**CDC37L1 (cell division cycle 37 like 1, HSP90 cochaperone) in Sus scrofa**

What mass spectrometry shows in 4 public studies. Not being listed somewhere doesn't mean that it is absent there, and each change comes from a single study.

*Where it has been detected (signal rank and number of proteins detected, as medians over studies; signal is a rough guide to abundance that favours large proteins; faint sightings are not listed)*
- endometrium; #2000 of 5100 (1 study)
- longissimus dorsi muscle; #2100 of 5100 (1 study)
- pancreatic ductal organoids; #2700 of 8300 (1 study)
- skeletal muscle; #2100 of 3000 (1 study)

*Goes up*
- 6 months vs 0 months old, large-body Lijiang pigs, in longissimus dorsi muscle of large-body Lijiang pigs: 2x (n=3)